Title: Saccharomyces cerevisiae E3 ubiquitin-protein ligase BRE1 (BRE1)

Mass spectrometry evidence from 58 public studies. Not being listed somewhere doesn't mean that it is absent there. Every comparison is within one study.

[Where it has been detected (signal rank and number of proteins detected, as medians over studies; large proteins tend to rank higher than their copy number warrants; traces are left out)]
• cultured cells	no. 1300 of 3500 (54 studies, middle half 970 to 1700)

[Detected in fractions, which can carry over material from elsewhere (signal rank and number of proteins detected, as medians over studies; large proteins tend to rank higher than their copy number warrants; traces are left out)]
• cultured cells, crude membranes	no. 220 of 3500 (1 study)
• cultured cells, nucleus	no. 570 of 3400 (1 study)
• cultured cells, carbonate-washed membranes	no. 540 of 2900 (1 study)
• cultured cells, 78,000 g pellet	no. 540 of 2800 (1 study)
• cultured cells, chromatin	no. 690 of 4300 (2 studies, 570 to 810)
• cultured cells, insoluble fraction	no. 570 of 2800 (1 study)
• cultured cells, soluble fraction	no. 730 of 2700 (1 study)

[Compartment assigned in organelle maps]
• nucleus	yeast cells

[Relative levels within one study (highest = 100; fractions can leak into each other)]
• fractions of cultured cells: crude membranes 100, whole 59, carbonate-washed membranes 57, ER membranes, Rtn1 immunoisolation 32
• fractions of cultured cells: 78,000 g pellet 100, 1,000 g pellet 47, 24,000 g pellet 35, cytosol 32, down to 6,000 g pellet 17

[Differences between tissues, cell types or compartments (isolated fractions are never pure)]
• high-speed sedimentation fractions of cross-linked lysate of Saccharomyces cerevisiae cells expressing Myc-tagged Tpk3; pellet vs supernatant fraction, unstressed: 3.3-fold higher (n=3)

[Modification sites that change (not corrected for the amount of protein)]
• S110 phosphorylation (Q07457): Saccharomyces cerevisiae BY4741 cells; starvation vs exponential growth: quantified only in Exponential (n=2)